MRPS28 (Uncharacterized protein) in Gallus gallus

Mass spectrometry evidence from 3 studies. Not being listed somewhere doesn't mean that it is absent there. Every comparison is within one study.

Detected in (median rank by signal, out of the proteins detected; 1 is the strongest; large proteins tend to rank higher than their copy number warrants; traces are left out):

- chondrogenic micromass culture  no. 1100 of 5900 (1 study)
- midbrain  no. 2200 of 5800 (1 study)

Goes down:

- day 15 vs day 1 of chondrogenic culture, in chondrogenic micromass cultures from chicken embryonic limb bud chondroprogenitor cells: 1.9x (n=3)
- day 6 vs day 1 of chondrogenic culture, in chondrogenic micromass cultures from chicken embryonic limb bud chondroprogenitor cells: 2.5x (n=3)

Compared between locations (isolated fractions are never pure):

- migrasomes (trypsin) vs cell body, in Gallus gallus embryo cells: 2.2x higher (n=2)